**vsnl1b, Visinin-like 1b in Danio rerio**

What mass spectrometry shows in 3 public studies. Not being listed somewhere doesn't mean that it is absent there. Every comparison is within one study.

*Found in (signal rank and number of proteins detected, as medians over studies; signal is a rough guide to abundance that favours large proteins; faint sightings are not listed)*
eye: rank 550 of 2700 (1 study)
tectum and habenula: rank 380 of 720 (1 study)

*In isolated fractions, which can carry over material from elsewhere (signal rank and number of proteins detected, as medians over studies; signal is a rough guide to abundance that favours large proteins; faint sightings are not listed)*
retina photoreceptors, outer segments: rank 160 of 1000 (1 study)
brain, myelin: rank 140 of 480 (1 study)